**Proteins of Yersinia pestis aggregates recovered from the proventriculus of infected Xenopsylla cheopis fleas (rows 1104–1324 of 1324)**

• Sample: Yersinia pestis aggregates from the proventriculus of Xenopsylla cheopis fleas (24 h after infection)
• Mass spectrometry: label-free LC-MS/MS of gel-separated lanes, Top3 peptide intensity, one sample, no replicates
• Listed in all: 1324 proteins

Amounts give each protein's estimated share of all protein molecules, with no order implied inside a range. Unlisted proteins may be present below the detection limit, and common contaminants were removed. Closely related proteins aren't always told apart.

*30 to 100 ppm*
Probable aminotransferase (aat) from Yersinia pestis; L-arabinose-binding periplasmic protein (araF) from Yersinia pestis; Arginine-binding periplasmic protein 1 (artI) from Yersinia pestis; Asparagine synthase (glutamine-hydrolyzing) (asnB) from Yersinia pestis; Formate dehydrogenase H (b4079) from Yersinia pestis; Beta-barrel assembly-enhancing protease (bepA) from Yersinia pestis; 6-phospho-beta-glucosidase (bglA) from Yersinia pestis; Molybdopterin molybdenumtransferase (bisB) from Yersinia pestis; Cytosine deaminase (codA) from Yersinia pestis; Two component system response regulatory protein (cpxR) from Yersinia pestis; Transport ATP-binding protein (cydD) from Yersinia pestis; Dual-action ribosomal maturation protein DarP (darP) from Yersinia pestis; Protease (degS) from Yersinia pestis; Deoxyribose-phosphate aldolase 1 (deoC1) from Yersinia pestis; Deoxyguanosinetriphosphate triphosphohydrolase (dgt) from Yersinia pestis.
Cell division protein FtsA (divA) from Yersinia pestis; Co-chaperone protein DjlA (djlA) from Yersinia pestis; Ferrous iron permease EfeU (efeU) from Yersinia pestis; Glycerol-3-phosphate dehydrogenase [NAD(P)+] (gpsA) from Yersinia pestis; Protein GrpE (grpE) from Yersinia pestis; Porphobilinogen deaminase (hemC) from Yersinia pestis; High frequency lysogenization protein HflD homolog (hflD) from Yersinia pestis; Hemin-binding periplasmic protein HmuT (hmuT) from Yersinia pestis; Translation initiation factor IF-1 (infA) from Yersinia pestis; Putative ferric siderophore receptor (iutA) from Yersinia pestis; 2-dehydro-3-deoxygluconokinase (kdgK) from Yersinia pestis; 3-deoxy-manno-octulosonate cytidylyltransferase (kdsB) from Yersinia pestis; Lipoyl synthase (lipA) from Yersinia pestis; Autoinducer-2 kinase (lsrK) from Yersinia pestis; 5-methyltetrahydropteroyltriglutamate--homocysteine methyltransferase (metE) from Yersinia pestis.
Methionine import ATP-binding protein MetN 1 (metN1) from Yersinia pestis; Galactose/methyl galactoside import ATP-binding protein MglA (mglA) from Yersinia pestis; Methylglyoxal synthase (mgsA) from Yersinia pestis; Putative membrane-bound lytic murein transglycosylase B (mltB) from Yersinia pestis; tRNA-specific 2-thiouridylase MnmA (mnmA) from Yersinia pestis; Molybdate-binding periplasmic protein (modA) from Yersinia pestis; Cell shape-determining protein MreC (mreC) from Yersinia pestis; Quinolinate phosphoribosyltransferase [decarboxylating] (nadC) from Yersinia pestis; Glucosamine-6-phosphate deaminase (nagB) from Yersinia pestis; putative 3-hydroxyacyl-coa dehydrogenase (NOV44013.1) from Xenopsylla cheopis; putative ubiquinone oxidoreductase ndufs8/23 kda subunit (NOV44450.1) from Xenopsylla cheopis; putative serpin (NOV44624.1) from Xenopsylla cheopis; putative fructose-16-bisphosphatase (NOV44652.1) from Xenopsylla cheopis; putative mitochondrial/plastidial beta-ketoacyl-acp reductase (NOV44725.1) from Xenopsylla cheopis; putative tricarboxylate carrier (NOV44792.1) from Xenopsylla cheopis.
putative ubiquinone oxidoreductase ndufv2/24 kd subunit (NOV45040.1) from Xenopsylla cheopis; putative electron transfer flavoprotein beta subunit (NOV46063.1) from Xenopsylla cheopis; putative ubiquinone oxidoreductase ndufa9/39kda subunit (NOV46205.1) from Xenopsylla cheopis; putative 60s ribosomal protein (NOV46687.1) from Xenopsylla cheopis; putative d-3-phosphoglycerate dehydrogenase (NOV46821.1) from Xenopsylla cheopis; putative heat shock 70 kda protein cognate 4 (NOV46967.1) from Xenopsylla cheopis; putative 3-methylcrotonyl-coa carboxylase (NOV47052.1) from Xenopsylla cheopis; putative glutathione s-transferase tabanus bromius (NOV47198.1) from Xenopsylla cheopis; putative heat shock protein-like protein coptotermes formosanus (NOV48422.1) from Xenopsylla cheopis; putative nadp+-dependent malic enzyme (NOV48561.1) from Xenopsylla cheopis; putative dipeptidyl aminopeptidase/acylaminoacyl-peptidase amino acid transport and metabolism, partial (NOV48607.1) from Xenopsylla cheopis; putative beta-spectrin, partial (NOV48811.1) from Xenopsylla cheopis; putative cytochrome (NOV48962.1) from Xenopsylla cheopis; putative plasma membrane glycoprotein cd36, partial (NOV49313.1) from Xenopsylla cheopis; putative 40s ribosomal protein s8 (NOV49774.1) from Xenopsylla cheopis.
putative signal peptidase subunit (NOV50175.1) from Xenopsylla cheopis; putative integrin beta subunit (NOV50286.1) from Xenopsylla cheopis; putative plasma membrane glycoprotein cd36 (NOV50751.1) from Xenopsylla cheopis; putative dolichyl-diphosphooligosaccharide--protein glycosyltransferase subunit 2 (NOV50908.1) from Xenopsylla cheopis; putative legume-like lectin family (NOV51210.1) from Xenopsylla cheopis; putative membrane protein patched/ptch (NOV51389.1) from Xenopsylla cheopis; putative vitronectin receptor alpha subunit (NOV51480.1) from Xenopsylla cheopis; putative gamma-glutamyl hydrolase (NOV51716.1) from Xenopsylla cheopis; putative trypsin-like serine protease (NOV51753.1) from Xenopsylla cheopis; putative acetylcholinesterase/butyrylcholinesterase (NOV51888.1) from Xenopsylla cheopis; NADH-quinone oxidoreductase subunit B (nuoB) from Yersinia pestis; Transcription antitermination protein NusB (nusB) from Yersinia pestis; GTPase Obg (obg) from Yersinia pestis; Outer membrane protein C2 (ompC2) from Yersinia pestis; 3-methyl-2-oxobutanoate hydroxymethyltransferase (panB) from Yersinia pestis.
Sensor histidine protein kinase/phosphatase PhoQ (phoQ) from Yersinia pestis; Glycine betaine-binding periplasmic protein (proU) from Yersinia pestis; Orotidine 5'-phosphate decarboxylase (pyrF) from Yersinia pestis; D-ribose pyranase (rbsD) from Yersinia pestis; ADP-heptose--LPS heptosyltransferase II (rfaF) from Yersinia pestis; Ribonuclease D (rnd) from Yersinia pestis; Ribosomal RNA small subunit methyltransferase C (rsmC) from Yersinia pestis; Putative bacteriophage tail fiber protein (stf) from Yersinia pestis; Soluble pyridine nucleotide transhydrogenase (sthA) from Yersinia pestis; Putative tellurium resistance protein (terX) from Yersinia pestis; VacJ lipoprotein (vacJ) from Yersinia pestis; Putative thioredoxin (ybbN) from Yersinia pestis; ABC transporter ATP-binding protein (ybiT) from Yersinia pestis; Putative putative Na(+)/H(+) exchanger protein (yjcE) from Yersinia pestis; Putative membrane protein (YPO0063) from Yersinia pestis.
Putative lipoprotein (YPO0352) from Yersinia pestis; UPF0246 protein YPO0462/y3714/YP_3720 (YPO0462) from Yersinia pestis; Uncharacterized protein (YPO0652) from Yersinia pestis; Outer membrane usher protein (YPO0698) from Yersinia pestis; Putative outer membrane protein (YPO1313) from Yersinia pestis; Putative Lon protease (YPO1431) from Yersinia pestis; Uncharacterized protein (YPO1645) from Yersinia pestis; Probable Zinc-binding dehydrogenase (YPO1653) from Yersinia pestis; Putative lipoprotein (YPO1689) from Yersinia pestis; Uncharacterized protein (YPO1703) from Yersinia pestis; Putative sugar-binding protein (YPO1719) from Yersinia pestis; Putative short chain dehydrogenase (YPO2215) from Yersinia pestis; Putative haloacid dehalogenase-like hydrolase (YPO2562) from Yersinia pestis; Uncharacterized Nudix hydrolase YPO2781/y1614/YP_2383 (YPO2781) from Yersinia pestis; Uncharacterized protein YPO2857/y1376/YP_2723 (YPO2857) from Yersinia pestis.
Putative fimbrial biogenesis protein (YPO2881) from Yersinia pestis; Fructokinase (YPO3211) from Yersinia pestis; Putative membrane protein (YPO3817) from Yersinia pestis.

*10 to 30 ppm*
AMP nucleosidase (amn) from Yersinia pestis; Putative membrane-bound sensory transducer in beta-lactamase regulation (ampE) from Yersinia pestis; Acetylornithine/succinyldiaminopimelate aminotransferase (argD) from Yersinia pestis; Acetylornithine deacetylase (argE) from Yersinia pestis; Argininosuccinate lyase (argH) from Yersinia pestis; 3-phosphoshikimate 1-carboxyvinyltransferase (aroA) from Yersinia pestis; Glutamate synthase (aspB) from Yersinia pestis; Hypoxanthine phosphoribosyltransferase (b0125) from Yersinia pestis; Cell division coordinator CpoB (cpoB) from Yersinia pestis.
Catabolite repressor/activator (cra) from Yersinia pestis; Transport ATP-binding protein (cydC) from Yersinia pestis; Cys regulon transcriptional activator (cysB) from Yersinia pestis; Putative dihydroxyacetone kinase (dhaK) from Yersinia pestis; Deoxyuridine 5'-triphosphate nucleotidohydrolase (dut) from Yersinia pestis; Signal recognition particle protein (ffh) from Yersinia pestis; Glycogen debranching enzyme (glgX) from Yersinia pestis; Histidinol-phosphate aminotransferase (hisC) from Yersinia pestis; Histidine ammonia-lyase (hutH) from Yersinia pestis.
3-deoxy-D-manno-octulosonic acid transferase (kdtA) from Yersinia pestis; Beta-galactosidase (lacZ) from Yersinia pestis; Lipoprotein releasing system, transmembrane protein (lolC) from Yersinia pestis; Lipoprotein-releasing system ATP-binding protein LolD (lolD) from Yersinia pestis; Lipoprotein releasing system, transmembrane protein (lolE) from Yersinia pestis; PTS system, mannose-specific IIC component (manY) from Yersinia pestis; Putative cystathionine beta-lyase (metC) from Yersinia pestis; mtlA from Yersinia pestis; Mannitol-1-phosphate 5-dehydrogenase (mtlD) from Yersinia pestis.
putative fkbp-type peptidyl-prolyl cis-trans isomerase (NOV43834.1) from Xenopsylla cheopis; putative acetylcholinesterase/butyrylcholinesterase, partial (NOV43856.1) from Xenopsylla cheopis; putative vitronectin receptor alpha subunit, partial (NOV43866.1) from Xenopsylla cheopis; putative glutamate synthase, partial (NOV44051.1) from Xenopsylla cheopis; putative 2-oxoglutarate dehydrogenase e1 subunit (NOV44074.1) from Xenopsylla cheopis; putative sodium/potassium-transporting atpase subunit beta-2 isoform x2 (NOV44100.1) from Xenopsylla cheopis; putative proteasome subunit (NOV44154.1) from Xenopsylla cheopis; putative ubiquinone oxidoreductase ndufa10/42kda subunit (NOV44851.1) from Xenopsylla cheopis; putative wd40 repeat stress protein/actin (NOV44888.1) from Xenopsylla cheopis.
putative hydroxyacyl-coa dehydrogenase/enoyl-coa hydratase, partial (NOV45413.1) from Xenopsylla cheopis; putative 60s ribosomal protein l14 (NOV45470.1) from Xenopsylla cheopis; putative udp-glucoronosyl and udp-glucosyl transferase, partial (NOV45490.1) from Xenopsylla cheopis; putative ubiquitin-like modifier-activating enzyme 1 (NOV45693.1) from Xenopsylla cheopis; putative alcohol dehydrogenase class v (NOV46296.1) from Xenopsylla cheopis; putative rab subfamily protein of small gtpase (NOV46309.1) from Xenopsylla cheopis; putative axon guidance receptor dscam, partial (NOV46388.1) from Xenopsylla cheopis; putative glyoxalase (NOV46460.1) from Xenopsylla cheopis; putative prostamide/prostaglandin f synthase-like protein (NOV46588.1) from Xenopsylla cheopis.
putative carnitine o-acyltransferase cpti, partial (NOV46697.1) from Xenopsylla cheopis; putative isovaleryl-coa dehydrogenase (NOV47080.1) from Xenopsylla cheopis; putative ester hydrolase (NOV47081.1) from Xenopsylla cheopis; putative serine carboxypeptidase, partial (NOV47150.1) from Xenopsylla cheopis; putative mitochondrial solute carrier protein (NOV47185.1) from Xenopsylla cheopis; putative pyruvate kinase (NOV47436.1) from Xenopsylla cheopis; putative endocytosis/signaling protein ehd1 (NOV47437.1) from Xenopsylla cheopis; putative vacuolar h+-atpase v0 sector subunit d (NOV47538.1) from Xenopsylla cheopis; putative glucose-6-phosphate isomerase, partial (NOV47639.1) from Xenopsylla cheopis.
putative thioredoxin-related transmembrane protein, partial (NOV47643.1) from Xenopsylla cheopis; putative pfkb family carbohydrate kinase (NOV47817.1) from Xenopsylla cheopis; putative leucine-rich acidic nuclear protein (NOV47877.1) from Xenopsylla cheopis; putative myosin class v heavy chain (NOV48069.1) from Xenopsylla cheopis; putative 60s ribosomal protein l3 (NOV48264.1) from Xenopsylla cheopis; putative cysteine proteinase (NOV48302.1) from Xenopsylla cheopis; putative troponin i isoform x1 (NOV48367.1) from Xenopsylla cheopis; putative alpha-catenin (NOV48476.1) from Xenopsylla cheopis; putative 3-oxoacyl-acyl-carrier-protein synthase i and ii, partial (NOV48778.1) from Xenopsylla cheopis.
putative vacuolar h+-atpase v1 sector subunit e (NOV49246.1) from Xenopsylla cheopis; putative cytochrome, partial (NOV49318.1) from Xenopsylla cheopis; putative netrin axonal chemotropic factor, partial (NOV49554.1) from Xenopsylla cheopis; putative transitional endoplasmic reticulum atpase (NOV49824.1) from Xenopsylla cheopis; putative dolichyl-diphosphooligosaccharide--protein glycosyltransferase 48 kda subunit (NOV50242.1) from Xenopsylla cheopis; putative udp-glucoronosyl and udp-glucosyl transferase (NOV50568.1) from Xenopsylla cheopis; putative maltase glucoamylase (NOV50837.1) from Xenopsylla cheopis; putative secreted protein precursor, partial (NOV50901.1) from Xenopsylla cheopis; putative pancreatic lipase-like enzyme (NOV50995.1) from Xenopsylla cheopis.
putative transforming growth factor-beta-induced protein ig-h3 (NOV51196.1) from Xenopsylla cheopis; putative glycosyl hydrolase family 38 (NOV51332.1) from Xenopsylla cheopis; Pyruvate dehydrogenase [cytochrome] (poxB) from Yersinia pestis; Phosphate import ATP-binding protein PstB 2 (pstB2) from Yersinia pestis; Phosphoribosylaminoimidazole-succinocarboxamide synthase (purC) from Yersinia pestis; RNA polymerase-associated protein RapA (rapA) from Yersinia pestis; Ribonuclease 3 (rnc) from Yersinia pestis; Ribosomal RNA small subunit methyltransferase B (rsmB) from Yersinia pestis; Selenide, water dikinase (selD) from Yersinia pestis.
Guanosine-3',5'-bisbis(Diphosphate) 3'-pyrophosphydrolase (spoT) from Yersinia pestis; Putative tellurium resistance protein (terY) from Yersinia pestis; TolA colicin import membrane protein (tolA) from Yersinia pestis; Tryptophan synthase beta chain (trpB) from Yersinia pestis; tRNA pseudouridine synthase B (truB) from Yersinia pestis; tRNA pseudouridine synthase D (truD) from Yersinia pestis; UvrABC system protein A (uvrA) from Yersinia pestis; GDP-mannose hydrolase (YPO0664) from Yersinia pestis; Arabinogalactan endo-beta-1,4-galactanase (YPO0853) from Yersinia pestis.
Inner membrane protein YejM (YPO1260) from Yersinia pestis; Putative ABC transporter ATP-binding subunit (YPO1270) from Yersinia pestis; Mce/MlaD domain-containing protein (YPO1701) from Yersinia pestis; Similar to a 212 aa hypothetical protein in E. coli ECAE000269_5 (YPO1975) from Yersinia pestis; Uncharacterized protein (YPO2468) from Yersinia pestis; Alpha-2-macroglobulin homolog (YPO2573) from Yersinia pestis; Putative aldehyde dehydrogenase (YPO2577) from Yersinia pestis; Putative competence-damaged protein (YPO3308) from Yersinia pestis; Putative acetyltransferase (YPO3476) from Yersinia pestis.
Putative exported protein (YPO3523) from Yersinia pestis; Putative carbohydrate kinase (YPO3637) from Yersinia pestis; Putative exported protein (YPO3670) from Yersinia pestis; Ribosomal RNA large subunit methyltransferase J (YPO3976) from Yersinia pestis; GntP family permease (YPO3979) from Yersinia pestis; Putative insulinase family protease (YPO3991) from Yersinia pestis; Intermembrane phospholipid transport system permease protein MlaE (yrbE) from Yersinia pestis; Cell division protein ZapD (zapD) from Yersinia pestis.

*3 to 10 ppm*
Coproporphyrinogen-III oxidase (hemN) from Yersinia pestis; Lipid-A-disaccharide synthase (lpxB) from Yersinia pestis; putative metalloproteinase-related collagenase pm5 corethrella appendiculata, partial (NOV49401.1) from Xenopsylla cheopis; putative peptidase m14 carboxypeptidase subfamily protein (NOV50664.1) from Xenopsylla cheopis; putative cytochrome (NOV51478.1) from Xenopsylla cheopis; Insecticidal toxin complex (tcaC) from Yersinia pestis.